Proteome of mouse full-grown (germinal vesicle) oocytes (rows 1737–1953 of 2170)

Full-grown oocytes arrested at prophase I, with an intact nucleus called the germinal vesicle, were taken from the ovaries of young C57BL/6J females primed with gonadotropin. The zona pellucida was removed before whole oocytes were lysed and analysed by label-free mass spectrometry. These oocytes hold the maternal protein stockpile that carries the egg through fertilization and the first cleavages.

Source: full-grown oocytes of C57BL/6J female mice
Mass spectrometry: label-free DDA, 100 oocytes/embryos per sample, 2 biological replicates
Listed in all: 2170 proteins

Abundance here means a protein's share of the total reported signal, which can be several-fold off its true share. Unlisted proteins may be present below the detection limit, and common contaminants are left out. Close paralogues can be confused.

Fam221a Protein FAM221A [Q8C790] | 9.3 ppm
Acad10 Acyl-CoA dehydrogenase family member 10 [Q8K370] | 9.3 ppm
Nae1 NEDD8-activating enzyme E1 regulatory subunit [Q8VBW6] | 9.2 ppm
Mavs Mitochondrial antiviral-signaling protein [Q8VCF0] | 9.2 ppm
Pttg1ip Pituitary tumor-transforming gene 1 protein-interacting protein [Q8R143] | 9.2 ppm
Slc35b2 Adenosine 3'-phospho 5'-phosphosulfate transporter 1 [Q91ZN5] | 9.2 ppm
Pts 6-pyruvoyl tetrahydrobiopterin synthase [Q9R1Z7] | 9.2 ppm
Ugp2 UTP--glucose-1-phosphate uridylyltransferase [Q91ZJ5] | 9.2 ppm
Rrm2 Ribonucleoside-diphosphate reductase subunit M2 [P11157] | 9.2 ppm
Zfand6 AN1-type zinc finger protein 6 [Q9DCH6] | 9.1 ppm
Stbd1 Starch-binding domain-containing protein 1 [Q8C7E7] | 9.1 ppm
Cnot2 CCR4-NOT transcription complex subunit 2 [Q8C5L3] | 9.1 ppm
Synrg Synergin gamma [Q5SV85] | 9.1 ppm
Pld3 5'-3' exonuclease PLD3 [O35405] | 9 ppm
Mta3 Metastasis-associated protein MTA3 [Q924K8] | 9 ppm
Nubpl Iron-sulfur cluster transfer protein NUBPL [Q9CWD8] | 9 ppm
Psip1 PC4 and SFRS1-interacting protein [Q99JF8] | 8.9 ppm
Arhgef16 Rho guanine nucleotide exchange factor 16 [Q3U5C8] | 8.9 ppm
Dhx9 ATP-dependent RNA helicase A [O70133] | 8.9 ppm
Pigs GPI-anchor transamidase component PIGS [Q6PD26] | 8.9 ppm
Fam83g Protein FAM83G [Q5SWY7] | 8.9 ppm
Dcaf11 DDB1- and CUL4-associated factor 11 [Q91VU6] | 8.8 ppm
Ppp6r2 Serine/threonine-protein phosphatase 6 regulatory subunit 2 [Q8R3Q2] | 8.8 ppm
Coq9 Ubiquinone biosynthesis protein COQ9, mitochondrial [Q8K1Z0] | 8.8 ppm
Pdcd4 Programmed cell death protein 4 [Q61823] | 8.8 ppm
Sorbs2 Sorbin and SH3 domain-containing protein 2 [Q3UTJ2] | 8.8 ppm
Rps15a Small ribosomal subunit protein uS8 [P62245] | 8.8 ppm
Gspt2 Eukaryotic peptide chain release factor GTP-binding subunit ERF3B [Q149F3] | 8.7 ppm
Cutc Copper homeostasis protein cutC homolog [Q9D8X1] | 8.7 ppm
Snx11 Sorting nexin-11 [Q91WL6] | 8.7 ppm
Wdr37 WD repeat-containing protein 37 [Q8CBE3] | 8.7 ppm
Vcpip1 Deubiquitinating protein VCPIP1 [Q8CDG3] | 8.6 ppm
Dazap1 DAZ-associated protein 1 [Q9JII5] | 8.6 ppm
Ehd3 EH domain-containing protein 3 [Q9QXY6] | 8.5 ppm
Tubg2/Tubg1 Tubulin gamma-2 chain [Q8VCK3] | 8.5 ppm
Abhd10 Palmitoyl-protein thioesterase ABHD10, mitochondrial [Q6PE15] | 8.5 ppm
Fxyd6 FXYD domain-containing ion transport regulator 6 [Q9D164] | 8.5 ppm
Aktip AKT-interacting protein [Q64362] | 8.5 ppm
Fam114a2 Protein FAM114A2 [Q8VE88] | 8.4 ppm
Timm50 Mitochondrial import inner membrane translocase subunit TIM50 [Q9D880] | 8.4 ppm
Dclk2 Serine/threonine-protein kinase DCLK2 [Q6PGN3] | 8.4 ppm
Ewsr1 RNA-binding protein EWS [Q61545] | 8.4 ppm
Vps13a Intermembrane lipid transfer protein VPS13A [Q5H8C4] | 8.4 ppm
Sf3a1 Splicing factor 3A subunit 1 [Q8K4Z5] | 8.4 ppm
Mbd3 Methyl-CpG-binding domain protein 3 [Q9Z2D8] | 8.3 ppm
Ddx39a ATP-dependent RNA helicase DDX39A [Q8VDW0] | 8.3 ppm
Tdrd5 Tudor domain-containing protein 5 [Q5VCS6] | 8.3 ppm
Ide Insulin-degrading enzyme [Q9JHR7] | 8.3 ppm
Nsun2 RNA cytosine C(5)-methyltransferase NSUN2 [Q1HFZ0] | 8.3 ppm
Chmp1a Charged multivesicular body protein 1a [Q921W0] | 8.3 ppm
Kdsr 3-ketodihydrosphingosine reductase [Q6GV12] | 8.3 ppm
Clpx ATP-dependent clpX-like chaperone, mitochondrial [Q9JHS4] | 8.2 ppm
Ddrgk1 DDRGK domain-containing protein 1 [Q80WW9] | 8.2 ppm
Serpina3k Serine protease inhibitor A3K [P07759] | 8.1 ppm
Txndc9 Thioredoxin domain-containing protein 9 [Q9CQ79] | 8.1 ppm
Mien1 Migration and invasion enhancer 1 [Q9CQ86] | 8.1 ppm
Scyl1 N-terminal kinase-like protein [Q9EQC5] | 8.1 ppm
Nlrp4e NACHT, LRR and PYD domains-containing protein 4E [Q66X19] | 8.1 ppm
Cpsf3 Cleavage and polyadenylation specificity factor subunit 3 [Q9QXK7] | 8 ppm
Sf3b5 Splicing factor 3B subunit 5 [Q923D4] | 8 ppm
Nrbp1 Nuclear receptor-binding protein [Q99J45] | 8 ppm
Snapin SNARE-associated protein Snapin [Q9Z266] | 8 ppm
Dctn6 Dynactin subunit 6 [Q9WUB4] | 8 ppm
Fasn Fatty acid synthase [P19096] | 8 ppm
Mtx2 Metaxin-2 [O88441] | 7.9 ppm
Cdc34 Ubiquitin-conjugating enzyme E2 R1 [Q8CFI2] | 7.9 ppm
Ppp1r9b Neurabin-2 [Q6R891] | 7.9 ppm
Mad2l1 Mitotic spindle assembly checkpoint protein MAD2A [Q9Z1B5] | 7.9 ppm
Marcks Myristoylated alanine-rich C-kinase substrate [P26645] | 7.9 ppm
Elavl1 ELAV-like protein 1 [P70372] | 7.9 ppm
Myo5a Unconventional myosin-Va [Q99104] | 7.8 ppm
Pole3 DNA polymerase epsilon subunit 3 [Q9JKP7] | 7.8 ppm
Exosc4 Exosome complex component RRP41 [Q921I9] | 7.8 ppm
Arvcf Splicing regulator ARVCF [P98203] | 7.8 ppm
Birc5 Baculoviral IAP repeat-containing protein 5 [O70201] | 7.7 ppm
Vps37c Vacuolar protein sorting-associated protein 37C [Q8R105] | 7.7 ppm
Rimkla N-acetylaspartylglutamate synthase A [Q6PFX8] | 7.7 ppm
Commd9 COMM domain-containing protein 9 [Q8K2Q0] | 7.7 ppm
Rnmt mRNA cap guanine-N(7) methyltransferase [Q9D0L8] | 7.6 ppm
Ap3b1 AP-3 complex subunit beta-1 [Q9Z1T1] | 7.6 ppm
Vti1a Vesicle transport through interaction with t-SNAREs homolog 1A [O89116] | 7.6 ppm
Tmem30a Cell cycle control protein 50A [Q8VEK0] | 7.6 ppm
Vps33b Vacuolar protein sorting-associated protein 33B [P59016] | 7.5 ppm
Rab27a Ras-related protein Rab-27A [Q9ERI2] | 7.5 ppm
Men1 Menin [O88559] | 7.5 ppm
Spc24 Kinetochore protein Spc24 [Q9D083] | 7.4 ppm
H2ax Histone H2AX [P27661] | 7.4 ppm
Eif3h Eukaryotic translation initiation factor 3 subunit H [Q91WK2] | 7.4 ppm
Jup Junction plakoglobin [Q02257] | 7.4 ppm
Pacsin3 Protein kinase C and casein kinase II substrate protein 3 [Q99JB8] | 7.4 ppm
Stx7 Syntaxin-7 [O70439] | 7.4 ppm
Ppp2r2a Serine/threonine-protein phosphatase 2A 55 kDa regulatory subunit B alpha isoform [Q6P1F6] | 7.4 ppm
Acaa1b 3-ketoacyl-CoA thiolase B, peroxisomal [Q8VCH0] | 7.3 ppm
Snrpd3 Small nuclear ribonucleoprotein Sm D3 [P62320] | 7.3 ppm
Naa11 N-alpha-acetyltransferase 11 [Q3UX61] | 7.3 ppm
Smad2 Mothers against decapentaplegic homolog 2 [Q62432] | 7.2 ppm
Snx1 Sorting nexin-1 [Q9WV80] | 7.2 ppm
Hbs1l HBS1-like protein [Q69ZS7] | 7.2 ppm
Brox BRO1 domain-containing protein BROX [Q8K2Q7] | 7.1 ppm
Snrpf Small nuclear ribonucleoprotein F [P62307] | 7.1 ppm
Acot9 Acyl-coenzyme A thioesterase 9, mitochondrial [Q9R0X4] | 7.1 ppm
Stau1 Double-stranded RNA-binding protein Staufen homolog 1 [Q9Z108] | 7.1 ppm
Ptpn23 Tyrosine-protein phosphatase non-receptor type 23 [Q6PB44] | 7.1 ppm
Eif2b4 Translation initiation factor eIF2B subunit delta [Q61749] | 7.1 ppm
Fmr1 Fragile X messenger ribonucleoprotein 1 [P35922] | 7.1 ppm
Rdh10 Retinol dehydrogenase 10 [Q8VCH7] | 7.1 ppm
Mapk8 Mitogen-activated protein kinase 8 [Q91Y86] | 7.1 ppm
Taf7 Transcription initiation factor TFIID subunit 7 [Q9R1C0] | 7.1 ppm
Nup43 Nucleoporin Nup43 [P59235] | 7 ppm
Ppm1a Protein phosphatase 1A [P49443] | 7 ppm
Gins2 DNA replication complex GINS protein PSF2 [Q9D600] | 6.9 ppm
Nfu1 NFU1 iron-sulfur cluster scaffold homolog, mitochondrial [Q9QZ23] | 6.9 ppm
Mia3 Transport and Golgi organization protein 1 homolog [Q8BI84] | 6.9 ppm
C2cd2 C2 domain-containing protein 2 [E9Q3C1] | 6.9 ppm
Gltp Glycolipid transfer protein [Q9JL62] | 6.9 ppm
Psme3ip1 PSME3-interacting protein [Q91WE2] | 6.8 ppm
Ahsa2 Activator of 90 kDa heat shock protein ATPase homolog 2 [Q8N9S3] | 6.8 ppm
Cul4a Cullin-4A [Q3TCH7] | 6.8 ppm
Ythdf3 YTH domain-containing family protein 3 [Q8BYK6] | 6.8 ppm
Kif5b Kinesin-1 heavy chain [Q61768] | 6.8 ppm
Atxn2l Ataxin-2-like protein [Q7TQH0] | 6.7 ppm
Pmpca Mitochondrial-processing peptidase subunit alpha [Q9DC61] | 6.7 ppm
Zfyve19 Abscission/NoCut checkpoint regulator [Q9DAZ9] | 6.7 ppm
Q9D7E4 UPF0449 protein C19orf25 homolog | 6.6 ppm
Hnrnpc Heterogeneous nuclear ribonucleoproteins C1/C2 [Q9Z204] | 6.6 ppm
Ubxn2b UBX domain-containing protein 2B [Q0KL01] | 6.6 ppm
Denr Density-regulated protein [Q9CQJ6] | 6.6 ppm
Ndufc2 NADH dehydrogenase [ubiquinone] 1 subunit C2 [Q9CQ54] | 6.5 ppm
Cdc42se2 CDC42 small effector protein 2 [Q8BGH7] | 6.5 ppm
Ptgfrn Prostaglandin F2 receptor negative regulator [Q9WV91] | 6.5 ppm
Dop1a Protein DOP1A [Q8BL99] | 6.5 ppm
Lyar Cell growth-regulating nucleolar protein [Q08288] | 6.5 ppm
Arfgap3 ADP-ribosylation factor GTPase-activating protein 3 [Q9D8S3] | 6.5 ppm
Sf3a3 Splicing factor 3A subunit 3 [Q9D554] | 6.5 ppm
Echdc1 Ethylmalonyl-CoA decarboxylase [Q9D9V3] | 6.5 ppm
Mdc1 Mediator of DNA damage checkpoint protein 1 [Q5PSV9] | 6.4 ppm
Lsm8 U6 snRNA-associated Sm-like protein LSm8 [Q6ZWM4] | 6.4 ppm
Baiap2l1 BAR/IMD domain-containing adapter protein 2-like 1 [Q9DBJ3] | 6.4 ppm
Atad3a ATPase family AAA domain-containing protein 3A [Q925I1] | 6.4 ppm
Scamp5 Secretory carrier-associated membrane protein 5 [Q9JKD3] | 6.4 ppm
Mpi Mannose-6-phosphate isomerase [Q924M7] | 6.4 ppm
Kpna4 Importin subunit alpha-3 [O35343] | 6.4 ppm
Cxadr Coxsackievirus and adenovirus receptor homolog [P97792] | 6.4 ppm
Sema7a Semaphorin-7A [Q9QUR8] | 6.3 ppm
Gstm1/Gstm4/Gstm7 Glutathione S-transferase Mu 1 [P10649] | 6.2 ppm
Prmt7 Protein arginine N-methyltransferase 7 [Q922X9] | 6.2 ppm
Drg1 Developmentally-regulated GTP-binding protein 1 [P32233] | 6.2 ppm
Snx18 Sorting nexin-18 [Q91ZR2] | 6.2 ppm
Galnt12 Polypeptide N-acetylgalactosaminyltransferase 12 [Q8BGT9] | 6.2 ppm
Alkbh7 Alpha-ketoglutarate-dependent dioxygenase alkB homolog 7, mitochondrial [Q9D6Z0] | 6.1 ppm
Acbd5 Acyl-CoA-binding domain-containing protein 5 [Q5XG73] | 6.1 ppm
Ptprf Receptor-type tyrosine-protein phosphatase F [A2A8L5] | 6.1 ppm
Hint3 Adenosine 5'-monophosphoramidase HINT3 [Q9CPS6] | 6 ppm
Psen1 Presenilin-1 [P49769] | 6 ppm
Pikfyve 1-phosphatidylinositol 3-phosphate 5-kinase [Q9Z1T6] | 6 ppm
Zbtb8os Protein archease [Q505B7] | 5.9 ppm
Vil1 Villin-1 [Q62468] | 5.9 ppm
Cenpx Centromere protein X [Q8C4X1] | 5.9 ppm
Spag7 Sperm-associated antigen 7 [Q7TNE3] | 5.9 ppm
Apoe Apolipoprotein E [P08226] | 5.9 ppm
Nin Ninein [Q61043] | 5.9 ppm
Gale UDP-glucose 4-epimerase [Q8R059] | 5.9 ppm
Lmnb2 Lamin-B2 [P21619] | 5.8 ppm
Slc25a1 Tricarboxylate transport protein, mitochondrial [Q8JZU2] | 5.8 ppm
Rpl35 Large ribosomal subunit protein uL29 [Q6ZWV7] | 5.8 ppm
Rabep2 Rab GTPase-binding effector protein 2 [Q91WG2] | 5.7 ppm
Grsf1 G-rich sequence factor 1 [Q8C5Q4] | 5.6 ppm
Scrib Protein scribble homolog [Q80U72] | 5.6 ppm
Kctd5 BTB/POZ domain-containing protein KCTD5 [Q8VC57] | 5.6 ppm
Mtfr2 Mitochondrial fission regulator 2 [Q8VED8] | 5.5 ppm
Pawr PRKC apoptosis WT1 regulator protein [Q925B0] | 5.5 ppm
Gss Glutathione synthetase [P51855] | 5.5 ppm
Sec62 Translocation protein SEC62 [Q8BU14] | 5.5 ppm
Ufd1 Ubiquitin recognition factor in ER-associated degradation protein 1 [P70362] | 5.5 ppm
Ero1a ERO1-like protein alpha [Q8R180] | 5.5 ppm
Mapkap1 Target of rapamycin complex 2 subunit MAPKAP1 [Q8BKH7] | 5.5 ppm
Grb2 Growth factor receptor-bound protein 2 [Q60631] | 5.5 ppm
Fnta Protein farnesyltransferase/geranylgeranyltransferase type-1 subunit alpha [Q61239] | 5.5 ppm
Pex1 Peroxisomal ATPase PEX1 [Q5BL07] | 5.4 ppm
Clasp2 CLIP-associating protein 2 [Q8BRT1] | 5.4 ppm
Reep6 Receptor expression-enhancing protein 6 [Q9JM62] | 5.4 ppm
Pnpo Pyridoxine-5'-phosphate oxidase [Q91XF0] | 5.4 ppm
Rbm8a RNA-binding protein 8A [Q9CWZ3] | 5.4 ppm
Itga2 Integrin alpha-2 [Q62469] | 5.4 ppm
Birc6 Dual E2 ubiquitin-conjugating enzyme/E3 ubiquitin-protein ligase BIRC6 [O88738] | 5.3 ppm
Setd3 Actin-histidine N-methyltransferase [Q91WC0] | 5.3 ppm
Sec63 Translocation protein SEC63 homolog [Q8VHE0] | 5.3 ppm
Nup37 Nucleoporin Nup37 [Q9CWU9] | 5.3 ppm
Nlrp9c NACHT, LRR and PYD domains-containing protein 9C [Q66X01] | 5.2 ppm
Acacb Acetyl-CoA carboxylase 2 [E9Q4Z2] | 5.2 ppm
Heatr5a HEAT repeat-containing protein 5A [Q5PRF0] | 5.2 ppm
Clvs2 Clavesin-2 [Q8BG92] | 5.2 ppm
Mboat7 Membrane-bound acylglycerophosphatidylinositol O-acyltransferase MBOAT7 [Q8CHK3] | 5.2 ppm
Pcyox1 Prenylcysteine oxidase 1 [Q9CQF9] | 5.2 ppm
Ilf2 Interleukin enhancer-binding factor 2 [Q9CXY6] | 5.2 ppm
Rnaset2b/Rnaset2a Ribonuclease T2-B [C0HKG6] | 5.2 ppm
Armc8 Armadillo repeat-containing protein 8 [Q9DBR3] | 5.2 ppm
Ubl7 Ubiquitin-like protein 7 [Q91W67] | 5.2 ppm
Snap47 Synaptosomal-associated protein 47 [Q8R570] | 5.1 ppm
Gtpbp1 GTP-binding protein 1 [O08582] | 5.1 ppm
Lrrfip1 Leucine-rich repeat flightless-interacting protein 1 [Q3UZ39] | 5.1 ppm
Pfkp ATP-dependent 6-phosphofructokinase, platelet type [Q9WUA3] | 5.1 ppm
Pard3 Partitioning defective 3 homolog [Q99NH2] | 5 ppm
Mix23 Protein MIX23 [Q8R3Q6] | 5 ppm
Fut11 GDP-fucose protein O-fucosyltransferase 4 [Q8BHC9] | 5 ppm
Bub1 Mitotic checkpoint serine/threonine-protein kinase BUB1 [O08901] | 5 ppm
Ubr2 E3 ubiquitin-protein ligase UBR2 [Q6WKZ8] | 5 ppm
Jam3 Junctional adhesion molecule C [Q9D8B7] | 5 ppm
Tra2b Transformer-2 protein homolog beta [P62996] | 5 ppm
Srsf9 Serine/arginine-rich splicing factor 9 [Q9D0B0] | 5 ppm
Mprip Myosin phosphatase Rho-interacting protein [P97434] | 4.9 ppm
Fnbp1l Formin-binding protein 1-like [Q8K012] | 4.9 ppm
Vim Vimentin [P20152] | 4.9 ppm
Retreg2 Reticulophagy regulator 2 [Q6NS82] | 4.9 ppm
Fam98a Protein FAM98A [Q3TJZ6] | 4.9 ppm
Zfyve21 Zinc finger FYVE domain-containing protein 21 [Q8VCM3] | 4.9 ppm
Ncaph Condensin complex subunit 2 [Q8C156] | 4.9 ppm